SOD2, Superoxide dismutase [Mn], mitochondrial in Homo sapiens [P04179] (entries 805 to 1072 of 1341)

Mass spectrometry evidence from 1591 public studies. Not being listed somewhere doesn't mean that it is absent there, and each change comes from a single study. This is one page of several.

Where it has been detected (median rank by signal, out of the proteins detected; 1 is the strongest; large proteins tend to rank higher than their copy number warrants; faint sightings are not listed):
occipital cortex	#1900 of 3800 (1 study)
embryoid bodies	#2600 of 7200 (1 study)
C1R cells	#1400 of 2200 (1 study)
A375R cells	#2300 of 5600 (1 study)
A2780 cells	#2700 of 7600 (2 studies, 1700 to 3600)
peripheral blood leukocytes	#2000 of 4100 (1 study)
Patu-T cells	#1600 of 2800 (1 study)
OE33 cells	#2100 of 4600 (2 studies, 1800 to 2500)
H1688 cells	#1500 of 2200 (1 study)
differentiated neural progenitor cells	#2500 of 5900 (1 study)
AGS cells	#2300 of 5300 (3 studies, 1300 to 3900)
MelJuso cells	#1900 of 3400 (1 study)
memory T cells	#2400 of 5500 (1 study)
NCI-H1650 cells	#1900 of 3300 (1 study)
HFFF-TERT fibroblasts	#2700 of 6900 (2 studies)
H460 cells	#2200 of 4800 (2 studies, 610 to 3900)
brain microvascular endothelial cells	#2300 of 4900 (5 studies, 1700 to 2700)
LS1034 cells	#2900 of 7900 (1 study)
SK-N-BE(2) cells	#2700 of 6600 (2 studies, 1300 to 4200)
MRC-5 cells (Homo sapiens with Simian adenovirus Y25 with Severe acute respiratory syndrome coronavirus 2)	#2600 of 5900 (1 study)
MEL202 R625G-DEG cells	#3100 of 7900 (1 study)
N/TERT keratinocytes	#2400 of 4700 (1 study)
UPMM3 cells	#2000 of 3200 (1 study)
1BR3-hTERT cells	#3100 of 7400 (1 study)
NCI-H1568 cells	#3000 of 7200 (1 study)
WaGa cells (Homo sapiens with Merkel cell polyomavirus)	#2300 of 4200 (1 study)
ALL-SIL cells	#2100 of 3300 (1 study)
MCF7 and T47D cells	#3100 of 7400 (1 study)
A673 cells	#2800 of 5900 (2 studies, 2000 to 3700)
A1847 cells	#2400 of 4400 (1 study)
THP-1 macrophages (Homo sapiens with Vaccinia virus)	#3200 of 7200 (1 study)
HFFF-TERT fibroblasts (Homo sapiens with Vaccinia virus)	#3100 of 6900 (2 studies, 2900 to 3300)
KARPAS-45 cells	#2200 of 3400 (1 study)
HSB-2 cells	#2200 of 3300 (1 study)
SiHa cells (Homo sapiens with Human papillomavirus type 16)	#2400 of 3900 (1 study)
A549 cells (Homo sapiens with Simian adenovirus Y25 with Severe acute respiratory syndrome coronavirus 2)	#3100 of 6400 (1 study)
NBL-S cells	#2500 of 3900 (1 study)
CCRF-CEM cells	#2500 of 3600 (1 study)
endometrium	#2600 of 4000 (1 study)
HEK293A cells	#2800 of 4400 (1 study)
ES-2 cells	#3100 of 4800 (1 study)
SK-MEL-239 cells	#3100 of 4700 (1 study)
NIH:OVCAR-3 cells	#3200 of 4900 (1 study)
urothelial cells (Homo sapiens with BK polyomavirus)	#4100 of 7500 (1 study)
TIG-3 cells	#3900 of 6700 (1 study)
HEK293 Flp-In cells	#4500 of 8400 (1 study)
urothelial cells	#4200 of 7500 (1 study)
KBM-7 cells	#4500 of 7500 (1 study)
fibroblasts (Homo sapiens with Murine respirovirus)	#4500 of 7300 (1 study)
iPSC-derived midbrain progenitor cells	#4300 of 6700 (1 study)
LM2 cells	#5200 of 7400 (1 study)
Flp-In 293 cells	#5300 of 7700 (1 study)
lymphoma cell lines	#6300 of 9100 (1 study)

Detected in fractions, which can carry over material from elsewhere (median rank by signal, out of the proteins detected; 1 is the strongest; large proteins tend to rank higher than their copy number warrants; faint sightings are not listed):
U2OS cells, mitochondrial membranes	#20 of 3600 (1 study)
U2OS cells, mitochondria-enriched membranes	#29 of 3900 (1 study)
circulating angiogenic cells, culture medium	#32 of 1100 (1 study)
skin, amyloid fibril extract	#51 of 1900 (1 study)
K562 cells, mitochondria soluble fraction	#64 of 2200 (1 study)
foreskin fibroblasts, cytoplasm	#110 of 5900 (1 study)
A549 cells, late endosomes (Homo sapiens with Influenza A virus)	#140 of 7200 (1 study)
liver, S9 fraction	#48 of 850 (1 study)
frontal cortex, aggregate-depleted supernatant	#65 of 1500 (1 study)
RPE1 cells, DNA-protein cross-links	#83 of 2200 (1 study)
fibroblasts, mitochondria-enriched membranes	#98 of 3100 (1 study)
monocyte-derived macrophages, culture medium	#61 of 930 (1 study)
liver, low-speed pellet	#120 of 3600 (1 study)
substantia nigra, synaptosomes	#71 of 1100 (1 study)
nasal epithelial cells, mucus	#140 of 4000 (1 study)
engineered vascular tissue, soluble extract	#200 of 8100 (1 study)
fibroblasts, mitochondria	#110 of 2300 (1 study)
liver, mitochondria	#54 of 480 (1 study)
umbilical vein endothelial cells, mitochondria (Homo sapiens with Acinetobacter baumannii)	#130 of 2600 (1 study)
IMR-90 cells, soluble fraction	#210 of 7100 (1 study)
bronchial epithelial cells, mucus	#170 of 4000 (1 study)
appendix, lysosome-enriched fraction	#130 of 2100 (1 study)
SH-SY5Y cells, mitochondria	#150 of 3000 (1 study)
HEK293T cells, mitochondria	#150 of 2800 (3 studies, 56 to 310)
HEK293 cells, mitochondria	#160 of 2800 (6 studies, 89 to 510)
spinal cord, synaptoneurosomes	#220 of 5500 (1 study)
adipocytes, culture medium	#120 of 1600 (1 study)
glomerulus, cellular fraction	#150 of 2300 (1 study)
hippocampus, lysis buffer extract	#210 of 4300 (1 study)
MCF-12F cells, mitochondria	#140 of 2100 (1 study)
spinal microtissues, culture medium	#96 of 830 (1 study)
U2OS cells, mitochondria	#150 of 2100 (1 study)
liver, RIPA-soluble fraction	#160 of 2200 (1 study)
HD-MB03 cells, nucleus	#160 of 2200 (1 study)
IMR-90 cells, lysosomes	#130 of 1300 (1 study)
trophectoderm stem cells, nanovesicles	#160 of 2100 (1 study)
vascular smooth muscle cells, extracellular vesicles	#170 of 2300 (2 studies, 130 to 220)
platelets, secretome	#160 of 1900 (1 study)
angular gyrus, Sarkosyl-soluble fraction	#240 of 4000 (1 study)
brain white matter, myelin	#260 of 4600 (1 study)
HEK293F cells, microsomes	#230 of 3500 (1 study)
HepG2 cells, culture medium	#130 of 1100 (1 study)
Brodmann area 39 cortex, sarkosyl-insoluble fraction	#140 of 1200 (1 study)
HS-5 cells, culture medium	#180 of 1900 (1 study)
glioblastoma cells, mitochondria-associated membranes	#350 of 7500 (1 study)
angular gyrus, sarkosyl-insoluble fraction	#350 of 7500 (1 study)
substantia nigra, neuromelanin granules	#170 of 1800 (1 study)
lung, soluble fraction	#210 of 2300 (1 study)
retina, lysis buffer extract	#290 of 4400 (1 study)
cingulate gyrus, sarkosyl-insoluble fraction	#140 of 1100 (1 study)
umbilical vein endothelial cells, mitochondria	#240 of 2900 (1 study)
kidney tubulointerstitium, cellular fraction	#210 of 2000 (1 study)
THP-1 macrophages, culture medium	#97 of 430 (1 study)
apoptotic bodies, extracellular vesicles	#230 of 2200 (1 study)
white matter, extracellular vesicles	#300 of 3500 (1 study)
cerebral cortex, synaptoneurosomes	#380 of 5400 (1 study)
blood plasma, extracellular vesicles	#200 of 1500 (3 studies, 58 to 380)
KM12L4a cells, culture medium	#280 of 2700 (1 study)
articular cartilage explants, culture medium	#110 of 460 (1 study)
brain, sarkosyl-insoluble fraction	#280 of 2500 (1 study)
stomach, ultrafiltrate below 10 kDa	#240 of 1700 (1 study)
glioblastoma cells, culture medium	#290 of 2300 (2 studies, 180 to 390)
retinal pigment epithelium, mitochondria-enriched fraction	#400 of 4100 (1 study)
pancreatic ductal adenocarcinoma cells, secretome	#350 of 3100 (1 study)
DOK cells, migrasomes	#300 of 2300 (1 study)
platelets, extracellular vesicles	#150 of 570 (2 studies, 72 to 230)
vascular smooth muscle cells, extracellular matrix	#140 of 480 (1 study)
induced pluripotent stem cells, mitochondria-enriched membranes	#370 of 3300 (1 study)
Caco-2 cells, culture medium	#300 of 2000 (1 study)
blood plasma, depleted of abundant proteins	#270 of 1600 (5 studies, 170 to 430)
keratinocytes, culture medium	#260 of 1400 (2 studies, 93 to 420)
trophectoderm stem cells, cell surface	#220 of 1000 (1 study)
hippocampus, RIPA buffer extract	#460 of 4200 (1 study)
HCT116 cells, nucleus	#510 of 4700 (1 study)
SW480 cells, culture medium	#550 of 5100 (1 study)
BxPC-3 cells, culture medium	#400 of 2600 (1 study)
lung cancer cell lines, culture medium	#510 of 4100 (1 study)
substantia nigra pars compacta, neuromelanin granules	#280 of 1200 (1 study)
mesenchymal stem cells, culture medium	#250 of 950 (1 study)
monocyte-derived macrophages, cell surface	#240 of 890 (1 study)
lung, insoluble fraction	#310 of 1400 (1 study)
HCT116 cells, cytoplasm	#500 of 3200 (1 study)
retina, RIPA buffer extract	#600 of 4600 (1 study)
virions (Human betaherpesvirus 5 with Homo sapiens)	#440 of 2300 (2 studies, 310 to 570)
cerebrospinal fluid, bead-enriched fraction	#330 of 1300 (1 study)
MHCC97L cells, culture medium	#310 of 1100 (1 study)
cancer-associated fibroblasts, culture medium	#600 of 4100 (1 study)
adipocytes, mitochondria	#420 of 2000 (1 study)
hemodialysis filter membrane eluate, eluate	#310 of 1000 (1 study)
kidney organoids, cellular fraction	#630 of 4100 (1 study)
MDA-MB-231 cells, culture medium	#500 of 2300 (2 studies, 440 to 550)
HepG2 cells, mitochondria	#420 of 1700 (1 study)
N/TERT keratinocytes, cell surface	#550 of 2800 (1 study)
trophectoderm stem cells, extracellular vesicles	#500 of 2300 (1 study)
HUVEC, culture medium	#580 of 3100 (1 study)
A549 cells, early endosomes (Homo sapiens with Influenza A virus)	#900 of 7400 (1 study)
MIA PaCa-2 cells, soluble fraction	#480 of 2000 (1 study)
liver, RIPA-insoluble fraction	#420 of 1600 (1 study)
brain microvessels, microvessels	#440 of 1600 (1 study)
iPSC-derived astrocytes, culture medium	#620 of 3100 (1 study)
liver, microsomes	#690 of 3800 (1 study)
THP-1 cells, culture medium	#500 of 2000 (1 study)
HEK293 cells, soluble fraction	#740 of 4300 (1 study)
brain microvascular endothelial cells, culture medium	#470 of 1700 (1 study)
HEK293F cells, cytoplasm	#870 of 5700 (1 study)
kidney organoids, extracellular matrix	#710 of 3500 (1 study)
COLO 205 cells, culture medium	#580 of 2200 (1 study)
MDA-MB-231 cells, mitochondria	#560 of 2100 (1 study)
adipose-derived mesenchymal stromal cells, culture medium	#800 of 3700 (2 studies, 97 to 1500)
pancreatic cancer cell lines, culture medium	#860 of 4100 (1 study)
K562 cells, mitochondria insoluble fraction	#690 of 2700 (1 study)
16HBE14o- cells, microvesicles	#830 of 3800 (1 study)
MDA-MB-231 cells, extracellular vesicles	#630 of 2100 (1 study)
myotubes, culture medium	#680 of 2500 (1 study)
LAPC-4 cells, extracellular vesicles	#1000 of 5600 (1 study)
ASC52telo cells, extracellular vesicles	#850 of 3700 (1 study)
K562 cells, lysosomes	#860 of 3700 (1 study)
colorectal cancer cell lines, culture medium	#910 of 4100 (1 study)
PC-3 cells, membranes	#1000 of 4600 (1 study)
Expi293F cells, extracellular vesicles	#820 of 2900 (1 study)
NCCIT cells, membranes	#920 of 3400 (1 study)
K562 cells, NP-40-soluble fraction	#1200 of 5400 (1 study)
fibroblasts, organelles (Homo sapiens with Murine respirovirus)	#1500 of 6700 (1 study)
HBEC34-KT cells, culture medium	#1300 of 5000 (1 study)
metastatic melanoma tissue, extracellular vesicles	#1500 of 6000 (1 study)
cerebral cortex, microvessels	#1600 of 6100 (1 study)

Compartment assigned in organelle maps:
mitochondrion	U2OS cells, NCI-H1975 cells, Flp-In 293 cells, MRC-5 cells, fibroblasts, liver, HEK293 cells, SGBS adipocytes, THP-1 cells, iNeurons, iPSC-CMs, CFBE41o- cells, A549 cells

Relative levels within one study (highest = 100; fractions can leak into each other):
pleura cancer cell lines 100, upper aerodigestive tract cancer cell lines 97, thyroid cancer cells 72, biliary tract cancer cell lines 71, down to autonomic ganglia cancer cell lines 22
hCMEC/D3 cells plasma membrane 100, hCMEC/D3 cells crude membranes 92, HBMEC/ciB cells crude membranes 6, HBMEC/ciB cells plasma membrane 6
BT-549 cells 100, HCC1569 cells 17, HCC1187 cells 14, HCC1937 cells 11, down to LCC2 cells 7
SUM149PT cells 100, HCC1143 cells 31, BT-20 cells 28, MDA-MB-157 cells 26, down to MCF7 cells 14
BT-549 cells 100, HCC2157 cells 23, HCC1599 cells 23, MDA-MB-231 cells 22, down to MDA-MB-453 cells 16
cortical neurons 100, neural progenitor cells 9, induced pluripotent stem cells 6
hepatocytes 100, hepatic stellate cells 53, Kupffer cells 42, liver sinusoidal endothelial cells 3
foreskin fibroblasts 100, induced pluripotent stem cells 30, embryoid bodies 29
foreskin fibroblasts 100, embryonic stem cells 70, embryoid bodies 53
MDA-MB-415 cells 100, HCC1937 cells 99, BT-20 cells 41, MCF7 cells 13, down to T47D cells 7
HL-60 cells 100, KG-1 cells 80, KG-1a cells 66, EOL-1 cells 63, down to ML-2 cells 14
SK-MEL-3 cells 100, RPMI-7951 cells 94, G-361 cells 47, SK-MEL-1 cells 38, down to SH-4 cells 13
COG-LL-355h cells 100, TMD5 cells 99, COG-LL-394h cells 75, MHH-CALL-4 cells 72, down to MOLT-17 cells 25
SU.86.86 cells 100, KYSE-270 cells 40, TT cells 26, COR-L24 cells 20
foreskin fibroblasts 100, 2102Ep cells 31, embryonic stem cells 3
NUGC cells 100, MKN cells 27
fractions of trophectoderm stem cells: nanovesicles 100, whole 49, extracellular vesicles 26
HEK293T cells 100, CAL-33 cells 89, Jurkat cells 63, SK-N-AS cells 34
U2OS cells 100, HEK293T cells 80, HCT116 cells 67, RPE1 cells 50
PLC/PRF/5 cells 100, HepG2 cells 64, SNU-387 cells 57, Hep3B cells 45, down to HuH-6 cells 8
A431 cells 100, K562 cells 88, NCI-H1975 cells 82, NCI-H2030 cells 69, down to SK-MEL-147 cells 16
SW1990 cells 100, PANC-1 cells 68, HPAC cells 60, MIA PaCa-2 cells 43, down to AsPC-1 cells 36
HepG2 cells 100, GAMG cells 23, A549 cells 17, RKO cells 16, down to MCF7 cells 4
PLC/PRF/5 cells 100, HepG2 cells 64, SNU-387 cells 58, Hep3B cells 45, down to Huh-6 cells 8
GIN31 cells 100, GIN8 cells 61, GIN28 cells 46, astrocytes 17
GIN31 cells membranes 100, GIN8 cells membranes 64, GIN28 cells membranes 49, astrocytes membranes 19
PANC-1 cells 100, PANC-1 and stellate cell co-culture 87, pancreatic stellate cells 44
CaOV3 cells 100, JHOC-5 cells 83, OVSAHO cells 41, IGROV1 cells 37, down to A2780 cells 8
bone marrow reticulocytes 100
gastric tumor tissue 100, gastric tumor stroma 75, gastric tumor tissue immune cells 34
fractions of neural stem cells: cytosol 100, whole 73, nucleus 17
MCF-12F cells mitochondria 100, MDA-MB-231 cells mitochondria 14, T47D cells mitochondria 2
MOLM-16 cells 100, NOMO-1 cells 54, K562 cells 41
BT-549 cells 100, MCF10A cells 81, MDA-MB-231 cells 3
fractions of HEK293T cells: whole 100, microsomes 27, REEP5-positive ER membrane vesicles 14
fractions of HEK293T cells: whole 100, SEC61b-positive ER membrane vesicles 91, microsomes 35
fractions of MDA-MB-231 cells: motile vesicles 100, blebbisomes 31, large extracellular vesicles 20, small extracellular vesicles 1

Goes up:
human 1BR3-hTERT immortalized fibroblasts; 6 Gy irradiation (48 h) vs untreated, in PBRM1 knockout cells: 2.3× (n=2)
human 22Rv1 prostate cancer cells; PeS-9 (4 µM, 4 h) vs DMSO vehicle: 1.9× (n=3)
human 22Rv1 prostate cancer cells; PeS-9 (4 µM, 48 h) vs DMSO vehicle: 1.9× (n=3)
human A375 melanoma cells; vemurafenib (24 h) vs untreated: 1.7× (n=3)
BRAF-inhibitor-resistant human A375R melanoma cells selected with PLX4032; CR-1-31-B (10 nM, 36 h) vs DMSO: 1.6× (n=4)
human A549 cells; PR8 wild-type influenza A virus infection vs mock: 2.2× (n=6)
human A549 cells; PR8 virus with NS1 F103/M106 infection vs mock: 1.6× (n=6)
human A549 cells; NS1 G184R vs NS1 G184 virus (dsRNA-binding mutant, F103/M106 background): 2× (n=6)
human A549 lung adenocarcinoma cells expressing ACE2 and H2B-mRFP, infected with SARS-CoV-2; MDM2 knockout vs non-targeting control, both infected with SARS-CoV-2: 1.5× (n=4)
human A549 lung adenocarcinoma cells; dexamethasone (1 µM, 48 h) vs untreated: 1.5× (n=4)
human A549 cells; influenza A virus infection (18 h) vs mock: 2.6× (n=3)
human A549-ACE2 cells; SARS-CoV-2 infection (24 h) vs uninfected: 1.6× (n=2)
primary human alveolar type 2 epithelial cells cultured in decellularized human lung slices (newly synthesized proteins); TGF-β1 (2 ng/ml, days 7-13) vs untreated, both at day 13: 2.7× (n=4)
human stem cell-derived lung alveolar type II epithelial cells; nsp15 H235A EndoU mutant vs wild-type SARS-CoV-2 (72 h): 1.7× (n=3)
human stem cell-derived lung alveolar type II epithelial cells; nsp15 K290A EndoU mutant vs wild-type SARS-CoV-2 (72 h): 2× (n=3)
culture medium of human articular cartilage explants; inflammatory cytokines (TNF-alpha, IL-6, sIL-6R) vs untreated: 3.9× (n=3, technical repeats)
ascending colon biopsies from pediatric patients; Crohn's disease affected area vs control: 4.7× (n=32)
ascending colon biopsies from pediatric patients; ulcerative colitis affected area vs control: 2.6× (n=30)
ascending colon biopsies from pediatric patients; Crohn's disease affected area vs non-affected area: 2.7× (n=32)
immortalized fetal human astrocytes (SV40); interferon-gamma vs untreated: 2.6× (n=3)
primary human brain astrocytes cultured from healthy cortical tissue; SARS-CoV-2 infection vs mock: 3.2× (n=3)
primary human brain astrocytes cultured from healthy cortical tissue; HIV-1 and SARS-CoV-2 co-infection vs mock: 3.6× (n=3)
human BEAS-2B bronchial epithelial cells; Streptococcus pneumoniae D39 infection (9 h) vs uninfected: 4× (n=3)
human BEAS-2B bronchial epithelial cells; Streptococcus pneumoniae D39 infection (16 h) vs uninfected: 9.3× (n=3)
chromatin fraction of human BLaER1 cells; 24 h after induction vs uninduced, both DMSO vehicle: 5.9× (n=3)
sorted CD14++CD16- classical blood monocytes of adults; ARDS vs healthy control: 42× (n=4)
purified blood neutrophil granulocytes from humans; leukocyte adhesion deficiency vs healthy: 1.8× (n=3)
blood plasma fractions of elderly patients after depletion of abundant proteins; activated platelet-rich plasma vs platelet-poor plasma: 2.7× (n=32)
blood plasma from adult humans; pulmonary arterial hypertension vs healthy control: 1.9× (n=76)
human bone marrow-derived mesenchymal stromal cells expanded in culture; adipogenic differentiation (14 days) vs undifferentiated: 1.7× (n=5)
cultured human brain endothelial cells; interferon gamma vs untreated: 2.4× (n=3)
primary human brain microvascular endothelial cells expanded in culture; 100 µM paraquat (24 h) vs untreated: 1.7× (n=3)
primary normal human bronchial epithelial cells (NHBE) grown in culture; DZNep vs vehicle, mock-infected: 1.5× (n=6)
human Caco-2 cells; TNFa-mix vs untreated: 3.6× (n=6)
engineered cardiac microtissues from human embryonic stem cell-derived cardiomyocytes and fibroblasts; hESC-macrophage engraftment vs no macrophages, day 3: 1.7× (n=7)
engineered cardiac microtissues from human embryonic stem cell-derived cardiomyocytes and fibroblasts; hESC-macrophage engraftment vs no macrophages, day 14: 1.7× (n=9)
chronically stimulated human primary CD8+ T cells expanded in culture; TWS119 (7 µmol/L) vs DMSO: 1.6× (n=3)
human cerebral organoids derived from stem cells; day 25 vs day 0 of differentiation: 1.6× (n=4)
formalin-fixed paraffin-embedded tissue from colorectal cancer patients; primary colorectal cancer tumour vs normal colon tissue: 1.5× (n=16)
colon mucosa from surgical resections of humans; inflamed Crohn's disease vs non-IBD control: 2.1× (n=8)
differentiated epithelial cells of human colon organoids grown in vitro vs stem cells of human colon organoids grown in vitro; differentiated cells vs stem cells: 1.6× (n=3)
colorectal cancer patient-derived organoid cells expanded in culture; interferon gamma (600 ng/ml, 48 h) vs DMSO vehicle control: 1.8× (n=3)
colorectal adenocarcinoma tissue of colorectal cancer patients vs colonic mucosa of colorectal cancer patients; colorectal adenocarcinoma vs matched benign colonic mucosa: 1.5× (n=15)
primary human coronary artery endothelial cells cultured for 7 days; 1% O2 vs 20% O2 for 7 days: 1.7× (n=5)
cortical neurons differentiated from human induced pluripotent stem cells vs neural progenitor cells differentiated from human induced pluripotent stem cells; neurons vs neural progenitor cells: 11× (n=6)
10-week cortical organoids differentiated from human induced pluripotent stem cells vs human induced pluripotent stem cells (UCLiOO017-A-1 line); cortical organoids (IDMA medium) vs undifferentiated iPSCs: 5.5× (n=3)
10-week cortical organoids differentiated from human induced pluripotent stem cells vs human induced pluripotent stem cells (UCLiOO017-A-1 line); cortical organoids (BrainPhys medium) vs undifferentiated iPSCs: 4.8× (n=3)
human CRL-1620 brain cancer cells; Plasmax vs EMEM culture medium: 2.1× (n=3)
cultured human cancer cells carrying mutant p53 R273H; p62 knockdown vs control shRNA: 2.9× (n=2)
cultured human cancer cells carrying mutant p53 R273H; p53 and p62 double knockdown vs control shRNA: 3.2× (n=2)
cultured human cells; covalent PIN1 inhibitor CL41 vs DMSO: 1.3× (n=2)